ALDH1A2 Aldehyde dehydrogenase 1 family member A2 in Sus scrofa

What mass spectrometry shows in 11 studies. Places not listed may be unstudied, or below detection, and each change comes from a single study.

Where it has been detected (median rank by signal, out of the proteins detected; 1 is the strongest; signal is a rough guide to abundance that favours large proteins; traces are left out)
* pituitary gland; rank 200 of 6400 (1 study)
* pancreatic ductal organoids; rank 410 of 8300 (1 study)
* anterior pituitary cells; rank 1100 of 6400 (1 study)
* stomach pylorus; rank 890 of 3000 (1 study)
* pancreas; rank 1300 of 6900 (1 study)
* cecum; rank 970 of 3500 (1 study)
* endometrium; rank 1300 of 5100 (1 study)
* jejunum; rank 1200 of 3500 (1 study)
* distal colon; rank 1600 of 3200 (1 study)
* right ventricle; rank 2100 of 5000 (1 study)
* duodenum; rank 1700 of 3500 (1 study)
* right atrium; rank 2200 of 5200 (1 study)
* left atrium; rank 2200 of 5200 (1 study)
* left ventricle; rank 2300 of 5000 (1 study)
* heart left ventricle; rank 2400 of 3500 (1 study)
* longissimus dorsi muscle; rank 3500 of 5100 (1 study)
* lung; rank 3900 of 6100 (1 study)

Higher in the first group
* 240 days vs 60 days of age [backfat of Ningxiang barrow pigs]: 1.6-fold (n=3)